== TUBB Tubulin beta chain, Oryctolagus cuniculus [G1SH05] ==

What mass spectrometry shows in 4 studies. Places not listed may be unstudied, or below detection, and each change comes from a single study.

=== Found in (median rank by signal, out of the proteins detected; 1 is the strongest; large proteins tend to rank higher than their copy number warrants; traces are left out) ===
heart left ventricle | #71 of 4300 (1 study)
liver (Oryctolagus cuniculus with Rabbit haemorrhagic disease virus) | #350 of 1200 (1 study)
liver | #360 of 1100 (1 study)

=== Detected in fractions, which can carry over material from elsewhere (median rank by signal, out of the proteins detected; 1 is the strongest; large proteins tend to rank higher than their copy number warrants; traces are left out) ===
brain, extracellular vesicles | #180 of 1600 (1 study)

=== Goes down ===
serum of New Zealand rabbits depleted of albumin and IgG; 6 weeks after Schistosoma japonicum infection vs before infection: 2.8x (n=3, technical repeats)